Ndufb6, NADH dehydrogenase [ubiquinone] 1 beta subcomplex subunit 6 in Rattus norvegicus [D3ZZ21]

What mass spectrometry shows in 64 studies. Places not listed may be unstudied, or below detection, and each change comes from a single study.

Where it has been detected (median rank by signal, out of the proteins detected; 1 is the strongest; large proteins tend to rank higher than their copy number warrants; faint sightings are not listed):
- left ventricle; rank 450 of 5400 (1 study)
- atrial cardiomyocytes; rank 420 of 4400 (1 study)
- kidney; rank 510 of 5100 (3 studies, 360 to 730)
- brain; rank 490 of 3900 (3 studies, 400 to 1500)
- kidney tubules; rank 680 of 5900 (1 study)
- cerebellar white matter; rank 650 of 4900 (1 study)
- heart; rank 430 of 2100 (7 studies, 200 to 1000)
- cerebellum molecular layer; rank 730 of 5100 (1 study)
- right ventricle; rank 800 of 5300 (1 study)
- heart left ventricle; rank 610 of 3000 (4 studies, 140 to 1700)
- glomerulus; rank 910 of 6200 (1 study)
- cultured neuronal cells; rank 1000 of 6300 (1 study)
- skeletal muscle; rank 820 of 3400 (1 study)
- spermatocytes; rank 990 of 4300 (1 study)
- INS-1E cells; rank 1300 of 6300 (2 studies, 1300 to 1400)
- submandibular gland; rank 1100 of 4700 (1 study)
- hippocampus; rank 1100 of 4600 (8 studies, middle half 990 to 1400)
- nucleus accumbens; rank 1300 of 5900 (2 studies, 1100 to 1500)
- right atrium; rank 1300 of 5700 (1 study)
- medial prefrontal cortex; rank 1200 of 4500 (1 study)
- plantaris muscle; rank 600 of 1100 (1 study)
- left atrium; rank 1400 of 5600 (1 study)
- neocortex; rank 1100 of 3300 (1 study)
- spermatids; rank 1300 of 4200 (1 study)
- Sertoli cells; rank 1300 of 4400 (1 study)
- cochlea; rank 930 of 2000 (1 study)
- spinal cord; rank 1700 of 6700 (2 studies, 900 to 2500)
- spinal dorsal horn; rank 880 of 1700 (1 study)
- R28 cells; rank 1400 of 4200 (1 study)
- primary hepatocytes; rank 1000 of 2200 (1 study)
- lung; rank 2000 of 7600 (2 studies, 1200 to 2700)
- cardiomyocytes; rank 1400 of 3500 (2 studies, 950 to 1900)
- frontal cortex; rank 1800 of 5800 (2 studies, 1200 to 2500)
- testis; rank 1600 of 4400 (2 studies, 1400 to 1800)
- cortical neurons; rank 1400 of 3300 (2 studies, 1100 to 1700)
- biotube graft; rank 1100 of 1600 (1 study)
- bone marrow mesenchymal stromal cells; rank 2500 of 7300 (1 study)
- INS-1 cells; rank 2000 of 4600 (1 study)
- cardiomyocyte-neuron co-culture; rank 1500 of 2500 (1 study)
- medial amygdala; rank 2100 of 4500 (1 study)
- liver; rank 1900 of 3700 (5 studies, 1100 to 2100)
- ovary; rank 1700 of 2400 (1 study)
- NR8383 cells; rank 2900 of 6000 (1 study)
- neurointermediate lobe of pituitary; rank 3800 of 7400 (2 studies, 2700 to 4900)

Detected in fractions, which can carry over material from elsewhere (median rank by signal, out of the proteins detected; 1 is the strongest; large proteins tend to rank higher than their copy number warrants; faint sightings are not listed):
- INS-1E cells, nucleus; rank 440 of 9300 (1 study)
- heart, mitochondria; rank 190 of 790 (1 study)
- liver, microsomes; rank 940 of 5400 (1 study)
- INS-1E cells, membranes; rank 1400 of 9300 (1 study)
- L6 myoblasts, membranes; rank 1700 of 6200 (1 study)
- frontal cortex, synaptosomes; rank 1800 of 6700 (1 study)

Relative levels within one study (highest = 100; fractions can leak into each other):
- left ventricle 100, right ventricle 46, right atrium 17, left atrium 16
- kidney 100, skeletal muscle 70, testis 24, lung 12
- fractions of INS-1E cells: nucleus 100, whole 17, membranes 14, cytoplasm 1

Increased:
- membrane-enriched fraction of rat L6 myoblast cell line differentiated into myotubes; 7-day myotubes vs undifferentiated myoblasts: 1.6-fold (n=3)

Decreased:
- heart tissue of rats; 15 days vs day of myocardial infarction, untreated: 1.7-fold (n=3)
- neonatal rat ventricular myocytes in culture; Tbx18 transduction vs GFP transduction: 1.3-fold (n=5)

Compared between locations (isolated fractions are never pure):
- Rattus norvegicus; brain vs liver: 1.9-fold higher (n=3)
- Rattus norvegicus INS-1E cells; cytoplasm vs total lysate: 70-fold lower (n=3)
- Rattus norvegicus INS-1E cells; nucleus vs total lysate: 5.7-fold higher (n=3)
- Rattus norvegicus; kidney vs liver: 1.7-fold higher (n=3)
- heart tissue of rats; left atrium vs left ventricle: 6-fold lower (n=3)
- Rattus norvegicus; lung vs kidney: 8.8-fold lower (n=4)
- Rattus norvegicus; testis vs kidney: 4-fold lower (n=4)
- Rattus norvegicus; testis vs liver: 1.8-fold lower (n=3)